**Rhizobium favelukesii Aspartate carbamoyltransferase (pyrB)**

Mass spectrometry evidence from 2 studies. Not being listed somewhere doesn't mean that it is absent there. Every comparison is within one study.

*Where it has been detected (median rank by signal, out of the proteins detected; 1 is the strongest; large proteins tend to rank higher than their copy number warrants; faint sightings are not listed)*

cultured cells: rank 1100 of 3300 (1 study)

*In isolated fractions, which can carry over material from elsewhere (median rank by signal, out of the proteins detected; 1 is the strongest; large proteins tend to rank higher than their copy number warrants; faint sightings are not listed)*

cultured cells, membranes: rank 160 of 2800 (1 study)
cultured cells, cytosol: rank 470 of 1800 (1 study)